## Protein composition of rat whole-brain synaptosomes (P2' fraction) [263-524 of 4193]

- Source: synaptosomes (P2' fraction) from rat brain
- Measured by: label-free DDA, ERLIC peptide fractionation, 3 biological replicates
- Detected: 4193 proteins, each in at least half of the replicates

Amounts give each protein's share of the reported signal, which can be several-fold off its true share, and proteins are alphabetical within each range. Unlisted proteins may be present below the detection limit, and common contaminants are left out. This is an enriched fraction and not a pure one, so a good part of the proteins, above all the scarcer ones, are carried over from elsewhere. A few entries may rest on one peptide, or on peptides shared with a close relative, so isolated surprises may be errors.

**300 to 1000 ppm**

- A0A0G2K613 – Uncharacterized protein
- Acad9
- Acot9
- Actn1
- Actn4
- Actr2
- Actr3
- Add1
- Ak1
- Ak4
- Alb
- Aldh2
- Aldh6a1
- Amph
- Ank2
- Ap1b1
- Ap2s1
- Arf2
- Arf4
- Arf5
- Arhgdia
- Arpc1a
- Arpc4
- Atp2a2
- Atp2a3
- Atp5if1
- Atp5mpl
- Atp6v1c1
- Atp6v1d
- Atp6v1g2
- Atp6v1h
- Auh
- Baiap2
- Bdh1
- Bin1
- Bsg
- Bsn
- Cadm2
- Cadm3
- Calb2
- Calr
- Camkv
- Canx
- Capza2
- Capzb
- Cd47
- Cdc42
- Cdk1
- Chchd3
- Chchd6
- Ckm
- Clta
- Cltb
- Cnrip1
- Cntn1
- Coro1a
- Cox7a2l
- Cplx1
- Cplx2
- Crym
- Ctbp1
- Ctnnb1
- Cyb5b
- Cyfip1
- Cyfip2
- Ddx17
- Dlg4
- Dlst
- Dnmt3l
- Dpp6
- Dpysl4
- Dpysl5
- Dstn
- Dynll1
- Dynll2
- Echs1
- Elmod1
- Epb41l3
- Etfb
- Fabp7
- Fahd2a
- Fkbp1a
- Focad
- Fscn1
- Gad2
- Gbas
- Gda
- Gnai3
- Gng2
- Gng3
- Gpd2
- Gria1
- Gria2
- Gria3
- Gria4
- Gsta3
- Gstm1
- Gstm7
- Hadha
- Hadhb
- Hibadh
- Homer1
- Hpca
- Hpcal1
- Icam5
- Idh2
- Itpr1
- Ivd
- Lasp1
- Letm1
- LOC100911027
- LOC100912599
- LOC684509
- Ly6h
- Maco1
- Maoa
- Map1a
- Map1b
- Map2
- Map6
- Mapk1
- Mapk3
- Marcks
- Mecr
- Mgst3
- Mpc1
- Mrpl22
- Mt-atp8
- Mt-nd3
- Mta3
- Napa
- Ncald
- Ndufa12
- Ndufa5
- Ndufa6
- Ndufa7
- Ndufa8
- Ndufa9
- Ndufab1
- Ndufb1
- Ndufb10
- Ndufb3
- Ndufb5
- Ndufb6
- Ndufb7
- Ndufc2
- Ndufs2
- Ndufs3
- Ndufs4
- Ndufs7
- Ndufs8
- Ndufv2
- Negr1
- Neto1
- Nfasc
- Nipsnap1
- Ntm
- Ogdh
- Ogdhl
- Opa1
- Opcml
- P11517 – Hemoglobin subunit beta-2
- P56571 – ES1 protein homolog, mitochondrial
- Palm
- Pc
- Pdhx
- Pdia3
- Pfkl
- Pfkm
- Pfkp
- Pkn1
- Pmpcb
- Ppib
- Ppid
- Ppif
- Ppih
- Ppp2r1a
- Ppp3cb
- Ppp3cc
- Ppp3r1
- Prdx1l1
- Prdx3
- Prdx6
- Prkcb
- Prkcg
- Psap
- Ptcd3
- Pygb
- Pygm
- Rab11b
- Rab2a
- Rab7a
- Rac3
- Rala
- RGD1304884
- Rhoa
- Rhog
- Rph3a
- Rpl32
- Rtn1
- Rtn3
- S100b
- Scamp5
- Septin3
- Septin4
- Sfxn1
- Sfxn5
- Sh3glb2
- Sirpa
- Sirt2
- Slc12a6
- Slc17a6
- Slc25a13
- Slc2a3
- Slc32a1
- Slc3a2
- Slc4a4
- Slc6a1
- Slc8a2
- Snap91
- Sod1
- Sod2
- Sptb
- Sptbn2
- Srcin1
- Stmn1
- Sv2b
- Syn3
- Syngr3
- Synj1
- Syt5
- Tagln3
- Tkt
- Tpm1
- Tpm3
- Tpm4
- Trap1
- Tst
- Uqcr10
- Uqcrh
- Uqcrq
- Vapa
- Vsnl1
- Wdr1

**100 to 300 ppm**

- Apoo
- Arf6
- Arpc2
- Atad3a
- Atp6v1g1
- Cadps
- Dock7
- Gfap
- Gnaq
- Kras
- Lin7a
- Me3
- Mt-nd4
- Mycn
- Pea15
- Samm50
- Slc6a11
- Tmem65